# Gamma-butyrobetaine hydroxylase-like N-terminal domain-containing protein (PP_5002) in Pseudomonas putida [Q88D26]

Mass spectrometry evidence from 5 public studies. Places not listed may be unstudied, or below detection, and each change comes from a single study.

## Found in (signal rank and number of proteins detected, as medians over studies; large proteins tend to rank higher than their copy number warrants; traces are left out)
- cultured cells; #1200 of 2200 (5 studies, 1100 to 1700)

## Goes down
- engineered Pseudomonas putida KT2440 strain grown in M9 minimal medium; p-coumarate added to D-alanine and L-malate vs D-alanine and L-malate alone: 2.3-fold (n=3)
- Pseudomonas putida KT2440 engineered strain 2595; 48 h vs 8 h in deepwell plates: 1.6-fold (n=3)